**tyrS tyrosine--tRNA ligase, Haloferax volcanii**

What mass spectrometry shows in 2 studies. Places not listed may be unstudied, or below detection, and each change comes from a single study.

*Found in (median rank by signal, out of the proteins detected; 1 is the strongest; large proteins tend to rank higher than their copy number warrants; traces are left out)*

cultured cells	rank 210 of 2200 (1 study)

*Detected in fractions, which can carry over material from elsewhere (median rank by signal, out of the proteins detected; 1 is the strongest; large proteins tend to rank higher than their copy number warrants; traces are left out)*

cultured cells, soluble fraction	rank 500 of 2200 (1 study)
cultured cells, membranes	rank 640 of 2200 (1 study)